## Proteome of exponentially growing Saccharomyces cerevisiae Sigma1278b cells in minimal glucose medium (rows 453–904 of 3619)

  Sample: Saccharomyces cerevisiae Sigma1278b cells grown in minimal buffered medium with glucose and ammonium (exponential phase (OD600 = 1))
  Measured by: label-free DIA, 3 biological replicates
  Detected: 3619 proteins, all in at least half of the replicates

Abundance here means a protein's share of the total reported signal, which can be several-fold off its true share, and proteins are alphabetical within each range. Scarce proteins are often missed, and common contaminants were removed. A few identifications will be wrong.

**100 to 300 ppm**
Symbol,Description
AAC3/PET9,"ADP,ATP carrier protein 3"
AAH1,Adenine deaminase
ACB1,Acyl-CoA-binding protein
ACC1,Acetyl-CoA carboxylase
ACP1,"Acyl carrier protein, mitochondrial"
ADE16,Bifunctional purine biosynthesis protein ADE16
ADE2,Phosphoribosylaminoimidazole carboxylase
ADH4,Alcohol dehydrogenase 4
ADH5,Alcohol dehydrogenase 5
ADI1,Acireductone dioxygenase
AHA1,Hsp90 co-chaperone AHA1
AIM2,Protein AIM2
AIM29,Altered inheritance rate of mitochondria protein 29
AIM45,"Probable electron transfer flavoprotein subunit alpha, mitochondrial"
AIM7,Protein AIM7
AIP1,Actin-interacting protein 1
ALD4,"Potassium-activated aldehyde dehydrogenase, mitochondrial"
ALD5,"Aldehyde dehydrogenase 5, mitochondrial"
APE2,"Aminopeptidase 2, mitochondrial"
ARA1,D-arabinose dehydrogenase [NAD(P)+] heavy chain
ARC15,Actin-related protein 2/3 complex subunit 5
ARF2,ADP-ribosylation factor 2
ARG8,"Acetylornithine aminotransferase, mitochondrial"
ARI1,NADPH-dependent aldehyde reductase ARI1
ARL1,ADP-ribosylation factor-like protein 1
ARO1,Pentafunctional AROM polypeptide
ARO7,Chorismate mutase
ARX1,Probable metalloprotease ARX1
ASN1,Asparagine synthetase [glutamine-hydrolyzing] 1
ATP14,"ATP synthase subunit H, mitochondrial"
ATP15,"ATP synthase subunit epsilon, mitochondrial"
ATP16,"ATP synthase subunit delta, mitochondrial"
ATP20,"ATP synthase subunit g, mitochondrial"
ATP3,"ATP synthase subunit gamma, mitochondrial"
ATP5,"ATP synthase subunit 5, mitochondrial"
ATP7,"ATP synthase subunit d, mitochondrial"
BET4,Geranylgeranyl transferase type-2 subunit alpha
BFR1,Nuclear segregation protein BFR1
BNA3,Probable kynurenine--oxoglutarate transaminase BNA3
BNA6,Nicotinate-nucleotide pyrophosphorylase [carboxylating]
BRE1,E3 ubiquitin-protein ligase BRE1
BUD21,U3 small nucleolar RNA-associated protein 16
CAB1,Pantothenate kinase CAB1
CAB2,Phosphopantothenate--cysteine ligase CAB2
CAB4,Phosphopantetheine adenylyltransferase
CAF20,Cap-associated protein CAF20
CAJ1,Protein CAJ1
CAM1,Elongation factor 1-gamma 1
CAP1,F-actin-capping protein subunit alpha
CAP2,F-actin-capping protein subunit beta
CBC2,Nuclear cap-binding protein subunit 2
CCS1,Superoxide dismutase 1 copper chaperone
CCT3,T-complex protein 1 subunit gamma
CCT4,T-complex protein 1 subunit delta
CCT5,T-complex protein 1 subunit epsilon
CCT6,T-complex protein 1 subunit zeta
CCT8,T-complex protein 1 subunit theta
CDC11,Cell division control protein 11
CDC21,Thymidylate synthase
CDC3,Cell division control protein 3
CDC37,Hsp90 co-chaperone Cdc37
CDC42,Cell division control protein 42
CIR1,Probable electron transfer flavoprotein subunit beta
CIS3,Cell wall mannoprotein CIS3
CLC1,Clathrin light chain
CNB1,Calcineurin subunit B
COX12,"Cytochrome c oxidase subunit 12, mitochondrial"
COX13,"Cytochrome c oxidase subunit 13, mitochondrial"
COX17,Cytochrome c oxidase copper chaperone
COX5A,"Cytochrome c oxidase subunit 5A, mitochondrial"
COX9,"Cytochrome c oxidase subunit 9, mitochondrial"
CPR5,Peptidyl-prolyl cis-trans isomerase D
CPR6,Peptidyl-prolyl cis-trans isomerase CPR6
CPS1,Carboxypeptidase S
CRN1,Coronin-like protein
CUB1,Cu(2+) suppressing and bleomycin sensitive protein 1
CUE5,Ubiquitin-binding protein CUE5
CYT1,"Cytochrome c1, heme protein, mitochondrial"
CYT2,Holocytochrome-c1 synthase
DAP1,Damage response protein 1
DBP3,ATP-dependent RNA helicase DBP3
DBP5,ATP-dependent RNA helicase DBP5
DED1,ATP-dependent RNA helicase DED1
DIA1,Protein DIA1
DID2,Vacuolar protein-sorting-associated protein 46
DIG1,Down-regulator of invasive growth 1
DLD2,D-2-hydroxyglutarate--pyruvate transhydrogenase DLD2
DOG2/DOG1,2-deoxyglucose-6-phosphate phosphatase 2
DOT5,Peroxiredoxin DOT5
DST1,Transcription elongation factor S-II
DTD1,D-aminoacyl-tRNA deacylase
DUO1,DASH complex subunit DUO1
DUT1,Deoxyuridine 5'-triphosphate nucleotidohydrolase
ECM14,Inactive metallocarboxypeptidase ECM14
EFM4,Protein-lysine N-methyltransferase EFM4
ELF1,Transcription elongation factor 1
EMG1,Ribosomal RNA small subunit methyltransferase NEP1
ERG1,Squalene epoxidase ERG1
ERG11,Lanosterol 14-alpha demethylase CYP51
ERG12,Mevalonate kinase
ERG6,Sterol 24-C-methyltransferase ERG6
ERG8,Phosphomevalonate kinase
ETT1,Enhancer of translation termination 1
FAS1,Fatty acid synthase subunit beta
FAS2,Fatty acid synthase subunit alpha
FES1,Hsp70 nucleotide exchange factor FES1
FPR2,Peptidyl-prolyl cis-trans isomerase FPR2
FPR3,Peptidyl-prolyl cis-trans isomerase
FPR4,FK506-binding protein 4
FUM1,"Fumarate hydratase, mitochondrial"
FUN12,Eukaryotic translation initiation factor 5B
GAC1,Serine/threonine-protein phosphatase 1 regulatory subunit GAC1
GAS5,"1,3-beta-glucanosyltransferase GAS5"
GCD11,Eukaryotic translation initiation factor 2 subunit gamma
GCV2,"Glycine dehydrogenase (decarboxylating), mitochondrial"
GDI1,Rab GDP-dissociation inhibitor
GET3,ATPase GET3
GGA2,ADP-ribosylation factor-binding protein GGA2
GIM3,Prefoldin subunit 4
GIM5,Prefoldin subunit 5
GIN4,Serine/threonine-protein kinase GIN4
GLC8,Protein GLC8
GLK1,Glucokinase-1
GLO3,ADP-ribosylation factor GTPase-activating protein GLO3
GLR1,Glutathione reductase
GNA1,Glucosamine 6-phosphate N-acetyltransferase
GPD2,"Glycerol-3-phosphate dehydrogenase [NAD(+)] 2, mitochondrial"
GPH1,Glycogen phosphorylase
GPI16,GPI transamidase component GPI16
GPP2,Glycerol-1-phosphate phosphohydrolase 2
GPT2,Glycerol-3-phosphate O-acyltransferase 2
GRE3,NADPH-dependent aldose reductase GRE3
GRX5,"Monothiol glutaredoxin-5, mitochondrial"
GSH1,Glutamate--cysteine ligase
GSH2,Glutathione synthetase GSH2
GSY2,Glycogen [starch] synthase isoform 2
HCA4,ATP-dependent RNA helicase HCA4
HCH1,Hsp90 co-chaperone HCH1
HEM1,"5-aminolevulinate synthase, mitochondrial"
HEM13,Oxygen-dependent coproporphyrinogen-III oxidase
HEM2,Delta-aminolevulinic acid dehydratase
HGH1,Protein HGH1
HHT1,Histone H3
HIS3,Imidazoleglycerol-phosphate dehydratase
HIS6,1-(5-phosphoribosyl)-5-[(5-phosphoribosylamino)methylideneamino] imidazole-4-carboxamide isomerase
HMO1,High mobility group protein 1
HOG1,Mitogen-activated protein kinase HOG1
HOM3,Aspartokinase
HPA3,D-amino-acid N-acetyltransferase HPA3
HRP1,Nuclear polyadenylated RNA-binding protein 4
HSP12,12 kDa heat shock protein
HSP26,Heat shock protein 26
HYR1,Glutathione peroxidase-like peroxiredoxin HYR1
IDH2,"Isocitrate dehydrogenase [NAD] subunit 2, mitochondrial"
ILV1,"Threonine dehydratase, mitochondrial"
IML1,Vacuolar membrane-associated protein IML1
INM1,Inositol monophosphatase 1
ISD11,Protein ISD11
ISW2,ISWI chromatin-remodeling complex ATPase ISW2
KIN2,Serine/threonine-protein kinase KIN2
KXD1,Biogenesis of lysosome-related organelles complex 1 subunit KXD1
LAP2,Leucine aminopeptidase 2
LAP3,"Cysteine proteinase 1, mitochondrial"
LEO1,RNA polymerase-associated protein LEO1
LEU9,"2-isopropylmalate synthase 2, mitochondrial"
LHP1,La protein homolog
LRP1,Exosome complex protein LRP1
LSC1,"Succinate--CoA ligase [ADP-forming] subunit alpha, mitochondrial"
LSM4,LSM complex subunit LSM4
LSM5,LSM complex subunit LSM5
LTP1,Low molecular weight phosphotyrosine protein phosphatase
MAK11,Protein MAK11
MAM33,Mitochondrial acidic protein MAM33
MAP1,Methionine aminopeptidase 1
MAS2,Mitochondrial-processing peptidase subunit alpha
MCA1,Metacaspase-1
MCR1,NADH-cytochrome b5 reductase 2
MDH3,"Malate dehydrogenase, peroxisomal"
MES1,"Methionine--tRNA ligase, cytoplasmic"
MET10,Sulfite reductase [NADPH] flavoprotein component
MET13,Methylenetetrahydrofolate reductase 2
MET16,Phosphoadenosine phosphosulfate reductase
MET22,"3'(2'),5'-bisphosphate nucleotidase"
MET7,Folylpolyglutamate synthase
MEU1,S-methyl-5'-thioadenosine phosphorylase
MFT1,THO complex subunit MFT1
MHT1,Homocysteine S-methyltransferase 1
MIA40,Mitochondrial intermembrane space import and assembly protein 40
MIC10,MICOS complex subunit MIC10
MIS1,"C-1-tetrahydrofolate synthase, mitochondrial"
MMT2,Mitochondrial metal transporter 2
MNP1,Large ribosomal subunit protein bL12m
MRI1,Methylthioribose-1-phosphate isomerase
MRPL13,Large ribosomal subunit protein mL50
MRPS17,Small ribosomal subunit protein uS17m
MRPS8,Small ribosomal subunit protein uS8m
MRT4,Ribosome assembly factor MRT4
MTC1,Maintenance of telomere capping protein 1
MTR4,ATP-dependent RNA helicase DOB1
NAP1,Nucleosome assembly protein
NAS6,Probable 26S proteasome regulatory subunit p28
NCE103,Carbonic anhydrase
NCL1,Multisite-specific tRNA:(cytosine-C(5))-methyltransferase
NET1,Nucleolar protein NET1
NFS1,"Cysteine desulfurase, mitochondrial"
NFU1,"NifU-like protein, mitochondrial"
NIF3,NGG1-interacting factor 3
NIT1,Putative nitrilase-like protein NIT1
NIT3,Omega-amidase NIT3
NOP10,H/ACA ribonucleoprotein complex subunit NOP10
NOP15,Ribosome biogenesis protein 15
NOP56,Nucleolar protein 56
NPA3,GPN-loop GTPase 1
NPL6,Chromatin structure-remodeling complex subunit RSC7
NSP1,Nucleoporin NSP1
NUP2,Nucleoporin NUP2
OCA1,Putative tyrosine-protein phosphatase OCA1
OSH6,Oxysterol-binding protein homolog 6
PAC10,Prefoldin subunit 3
PAN5,2-dehydropantoate 2-reductase
PAN6,Pantoate--beta-alanine ligase
PCM1,Phosphoacetylglucosamine mutase
PDA1,"Pyruvate dehydrogenase E1 component subunit alpha, mitochondrial"
PDC5,Pyruvate decarboxylase isozyme 2
PDC6,Pyruvate decarboxylase isozyme 3
PDR17,Phosphatidylinositol transfer protein PDR17
PEP4,Saccharopepsin
PET10,Protein PET10
PET9,"ADP,ATP carrier protein 2"
PFK1,ATP-dependent 6-phosphofructokinase subunit alpha
PFK2,ATP-dependent 6-phosphofructokinase subunit beta
PHB1,Prohibitin-1
PHO13,4-nitrophenylphosphatase
PHO85,Cyclin-dependent protein kinase PHO85
PHO88,SRP-independent targeting protein 3
PMA2,Plasma membrane ATPase 2
POB3,FACT complex subunit POB3
PPH21/PPH22,Serine/threonine-protein phosphatase PP2A-1 catalytic subunit
PPT1,Serine/threonine-protein phosphatase T
PPX1,Polyphosphatase
PRB1,Cerevisin
PRC1,Carboxypeptidase Y
PRD1,Saccharolysin
PRE2,Proteasome subunit beta type-5
PRE5,Proteasome subunit alpha type-6
PRO2,Gamma-glutamyl phosphate reductase
PRS1,Ribose-phosphate pyrophosphokinase 1
PRS3,Ribose-phosphate pyrophosphokinase 3
PRS4,Ribose-phosphate pyrophosphokinase 4
PRT1,Eukaryotic translation initiation factor 3 subunit B
PSG1,PMA1 stabilization in the Golgi protein 1
PST2,Protoplast secreted protein 2
PTC2,Protein phosphatase 2C homolog 2
PUP1,Proteasome subunit beta type-2
PUS7,Multisubstrate pseudouridine synthase 7
PWP1,Periodic tryptophan protein 1
QCR10,"Cytochrome b-c1 complex subunit 10, mitochondrial"
QNS1,Glutamine-dependent NAD(+) synthetase
QRI1,UDP-N-acetylglucosamine pyrophosphorylase
RAD27,Flap endonuclease 1
RAS1,Ras-like protein 1
RAS2,Ras-like protein 2
RBL2,Tubulin-specific chaperone A
RDI1,Rho GDP-dissociation inhibitor
RDL2,"Thiosulfate sulfurtransferase RDL2, mitochondrial"
REB1,DNA-binding protein REB1
REG1,Resistance to glucose repression protein 1
REH1,Cytoplasmic 60S subunit biogenesis factor REH1
RFA1,Replication factor A protein 1
RHO3,GTP-binding protein RHO3
RIB5,Riboflavin synthase
RIP1,"Cytochrome b-c1 complex subunit Rieske, mitochondrial"
RKI1,Ribose-5-phosphate isomerase
RLI1,Translation initiation factor RLI1
RLP7,Ribosome biogenesis protein RLP7
RNR1,Ribonucleoside-diphosphate reductase large chain 1
RPA12,DNA-directed RNA polymerase I subunit RPA12
RPA43,DNA-directed RNA polymerase I subunit RPA43
RPB4,DNA-directed RNA polymerase II subunit RPB4
RPB8,"DNA-directed RNA polymerases I, II, and III subunit RPABC3"
RPB9,DNA-directed RNA polymerase II subunit RPB9
RPC19,DNA-directed RNA polymerases I and III subunit RPAC2
RPC40,DNA-directed RNA polymerases I and III subunit RPAC1
RPE1,Ribulose-phosphate 3-epimerase
RPL16A,Large ribosomal subunit protein uL13A
RPL16B,Large ribosomal subunit protein uL13B
RPL37A,Large ribosomal subunit protein eL37A
RPL37B,Large ribosomal subunit protein eL37B
RPL42A/RPL42B,Large ribosomal subunit protein eL42A
RPL8B,Large ribosomal subunit protein eL8B
RPL9B,Large ribosomal subunit protein uL6B
RPN11,Ubiquitin carboxyl-terminal hydrolase RPN11
RPN12,26S proteasome regulatory subunit RPN12
RPN3,26S proteasome regulatory subunit RPN3
RPN6,26S proteasome regulatory subunit RPN6
RPN7,26S proteasome regulatory subunit RPN7
RPN8,26S proteasome regulatory subunit RPN8
RPS11A/RPS11B,Small ribosomal subunit protein uS17A
RPS1A,Small ribosomal subunit protein eS1A
RPT1,26S proteasome regulatory subunit 7 homolog
RPT4,26S proteasome subunit RPT4
RRB1,Ribosome assembly protein RRB1
RRP5,rRNA biogenesis protein RRP5
RTF1,RNA polymerase-associated protein RTF1
RVB1,RuvB-like protein 1
SAC1,Phosphatidylinositol-3-phosphatase SAC1
SAM4,Homocysteine S-methyltransferase 2
SCD6,Protein SCD6
SCL1,Proteasome subunit alpha type-1
SEC13,Protein transport protein SEC13
SEC17,Alpha-soluble NSF attachment protein
SEC4,Ras-related protein SEC4
SEM1,26S proteasome complex subunit SEM1
SER2,Phosphoserine phosphatase
SFA1,S-(hydroxymethyl)glutathione dehydrogenase
SFH5,Phosphatidylinositol transfer protein SFH5
SHM1,"Serine hydroxymethyltransferase, mitochondrial"
SHP1,UBX domain-containing protein 1
SIS1,Protein SIS1
SNF4,5'-AMP-activated protein kinase subunit gamma
SNF7,Vacuolar-sorting protein SNF7
SOD2,"Superoxide dismutase [Mn], mitochondrial"
SRM1,Guanine nucleotide exchange factor SRM1
SRP1,Importin subunit alpha
SSE2,Heat shock protein homolog SSE2
SSO2,Protein SSO2
SSP120,Protein SSP120
SSS1,Protein transport protein SSS1
SUI2,Eukaryotic translation initiation factor 2 subunit alpha
SUI3,Eukaryotic translation initiation factor 2 subunit beta
SUP35,Eukaryotic peptide chain release factor GTP-binding subunit
SVF1,Ceramide-binding protein SVF1
SYH1,SMY2 homolog 2
TAN1,tRNA acetyltransferase TAN1
TCP1,T-complex protein 1 subunit alpha
TDA2,Topoisomerase I damage affected protein 2
THO1,Protein THO1
TIF4631,Eukaryotic initiation factor 4F subunit p150
TIM11,"ATP synthase subunit e, mitochondrial"
TIM13,Mitochondrial import inner membrane translocase subunit TIM13
TIM8,Mitochondrial import inner membrane translocase subunit TIM8
TMA16,Translation machinery-associated protein 16
TMA17,Translation machinery-associated protein 17
TMA20,Translation machinery-associated protein 20
TMA22,Translation machinery-associated protein 22
TMA7,Translation machinery-associated protein 7
TMT1,Trans-aconitate 3-methyltransferase
TOM22,Mitochondrial import receptor subunit TOM22
TOM5,Mitochondrial import receptor subunit TOM5
TOM70,Mitochondrial import receptor subunit TOM70
TPM2,Tropomyosin-2
TRM10,tRNA (guanine(9)-N1)-methyltransferase
TRM112,Multifunctional methyltransferase subunit TRM112
TRP2,Anthranilate synthase component 1
TRP3,Multifunctional tryptophan biosynthesis protein
TSR2,Pre-rRNA-processing protein TSR2
TUB1,Tubulin alpha-1 chain
TUB2,Tubulin beta chain
TUP1,General transcriptional corepressor TUP1
TY1B-ML2,Transposon Ty1-ML2 Gag-Pol polyprotein
UBC13,Ubiquitin-conjugating enzyme E2 13
UBC7,Ubiquitin-conjugating enzyme E2 7
UBC9,SUMO-conjugating enzyme UBC9
UBP6,Ubiquitin carboxyl-terminal hydrolase 6
UGA1,4-aminobutyrate aminotransferase
UGP1,UTP--glucose-1-phosphate uridylyltransferase
URA2,Multifunctional protein URA2
URA6,Uridylate kinase
URA7,CTP synthase 1
UTH1,Probable secreted beta-glucosidase UTH1
VHS3,Phosphopantothenoylcysteine decarboxylase subunit VHS3
VMA13,V-type proton ATPase subunit H
VMA7,V-type proton ATPase subunit F
VMA8,V-type proton ATPase subunit D
VPS1,Vacuolar protein sorting-associated protein 1
VPS74,Vacuolar protein sorting-associated protein 74
VPS75,Vacuolar protein sorting-associated protein 75
WRS1,"Tryptophan--tRNA ligase, cytoplasmic"
WWM1,WW domain-containing protein WWM1
YBL028C,UPF0642 protein YBL028C
YBL036C,Pyridoxal phosphate homeostasis protein
YCP4,Flavoprotein-like protein YCP4
YDL086W,Putative carboxymethylenebutenolidase
YDR461C-A,Uncharacterized protein YDR461C-A
YFR016C,Uncharacterized protein YFR016C
YGK1,5'-deoxynucleotidase YGK1
YGL039W,Putative uncharacterized oxidoreductase YGL039W
YGL242C,Ankyrin repeat-containing protein YGL242C
YGR054W,Eukaryotic translation initiation factor 2A
YGR130C,Uncharacterized protein YGR130C
YHI9,Uncharacterized isomerase YHI9
YHM2,Citrate/oxoglutarate carrier protein
YHR112C,Uncharacterized trans-sulfuration enzyme YHR112C
YIR035C,Uncharacterized oxidoreductase YIR035C
YJL045W,"Succinate dehydrogenase [ubiquinone] flavoprotein subunit 2, mitochondrial"
YJL055W,LOG family protein YJL055W
YJL213W,Uncharacterized protein YJL213W
YKL050C,Uncharacterized protein YKL050C
YME1,Mitochondrial inner membrane i-AAA protease supercomplex subunit YME1
YML079W,Uncharacterized protein YML079W
YMR027W,Damage-control phosphatase YMR027W
YMR099C,Glucose-6-phosphate 1-epimerase
YMR315W,Uncharacterized protein YMR315W
YNK1,Nucleoside diphosphate kinase
YNL108C,Uncharacterized protein YNL108C
YNL247W,Cysteine--tRNA ligase
YOL057W,Probable dipeptidyl peptidase 3
YOL098C,Uncharacterized protein YOL098C
YOP1,Protein YOP1
YOR131C,Uncharacterized hydrolase YOR131C
YOR283W,Broad-specificity phosphatase YOR283W
YPD1,Phosphorelay intermediate protein YPD1
YPK1,Serine/threonine-protein kinase YPK1
YPR010C-A,UPF0495 protein YPR010C-A
YPR1,Aldehyde reductase YPR1
YPR148C,Uncharacterized protein YPR148C
YPT31/YPT32,GTP-binding protein YPT31/YPT8
YPT7,Ypt/Rab-type GTPase YPT7
YTM1,Ribosome biogenesis protein YTM1
ZPS1,Protein ZPS1

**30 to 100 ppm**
Gene,Description
AI1,Putative COX1/OXI3 intron 1 protein
ATG27,Autophagy-related protein 27
CRH1,Congo red hypersensitive protein 1
CSL4,Exosome complex component CSL4
DCS1,m7GpppX diphosphatase
ESS1,Peptidyl-prolyl cis-trans isomerase ESS1
FAP7,Adenylate kinase isoenzyme 6 homolog FAP7
FOL2,GTP cyclohydrolase 1
FZF1,Zinc finger protein FZF1
GLO2,"Hydroxyacylglutathione hydrolase, cytoplasmic isozyme"
GOR1,Glyoxylate reductase 1
GRX3,Monothiol glutaredoxin-3
HEM3,Porphobilinogen deaminase
KGD2,"Dihydrolipoyllysine-residue succinyltransferase component of 2-oxoglutarate dehydrogenase complex, mitochondrial"
LSM2,LSM complex subunit LSM2
LSM7,LSM complex subunit LSM7
MET12,Methylenetetrahydrofolate reductase 1
PIM1,"Lon protease homolog, mitochondrial"
RIB1,GTP cyclohydrolase-2
RPA34,DNA-directed RNA polymerase I subunit RPA34
RVS161,Reduced viability upon starvation protein 161
SNC2,Synaptobrevin homolog 2
SOL2,6-phosphogluconolactonase-like protein 2
SRP102,Signal recognition particle receptor subunit beta
TDH1,Glyceraldehyde-3-phosphate dehydrogenase 1
TOA1,Transcription initiation factor IIA large subunit
TOS1,"Probable circularly permuted 1,3-beta-glucanase TOS1"
TPA1,"Prolyl 3,4-dihydroxylase TPA1"
TUB3,Tubulin alpha-3 chain
YCR051W,Ankyrin repeat-containing protein YCR051W
YPT52,GTP-binding protein YPT52
YRA2,RNA annealing protein YRA2